# Trrap, Transformation/transcription domain-associated protein, Rattus norvegicus [A0ABK0M266]

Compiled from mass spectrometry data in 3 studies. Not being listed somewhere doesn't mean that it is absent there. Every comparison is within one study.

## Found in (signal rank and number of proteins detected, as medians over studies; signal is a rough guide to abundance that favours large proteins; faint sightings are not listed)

• R28 cells  #1200 of 4200 (1 study)
• INS-1E cells  #3300 of 10000 (1 study)
• neurointermediate lobe of pituitary  #3000 of 7000 (1 study)

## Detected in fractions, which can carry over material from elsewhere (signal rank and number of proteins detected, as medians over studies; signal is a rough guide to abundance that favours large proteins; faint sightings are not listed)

• INS-1E cells, membranes  #1500 of 9300 (1 study)
• INS-1E cells, nucleus  #2300 of 9300 (1 study)

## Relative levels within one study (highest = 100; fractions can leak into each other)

• fractions of INS-1E cells: membranes 100, nucleus 67, whole 38, cytoplasm 7

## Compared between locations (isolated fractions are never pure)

• Rattus norvegicus INS-1E cells | cytoplasm vs total lysate | 7.4x lower (n=3)
• Rattus norvegicus INS-1E cells | membrane fraction vs total lysate | 2.1x higher (n=3)
• Rattus norvegicus INS-1E cells | nucleus vs total lysate | 1.7x higher (n=3)